# Lrpprc – Leucine-rich PPR motif-containing protein mitochondrial in Mesocricetus auratus

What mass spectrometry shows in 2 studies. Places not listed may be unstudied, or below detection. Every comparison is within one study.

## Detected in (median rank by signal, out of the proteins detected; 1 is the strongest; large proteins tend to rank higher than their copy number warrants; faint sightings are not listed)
BHK-21 cells — no. 31 of 7000 (1 study)
inferior colliculus — no. 390 of 5000 (1 study)

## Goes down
hamster BHK-21 fibroblast cells; 4 °C cold exposure vs 37 °C: 1.3x (n=4)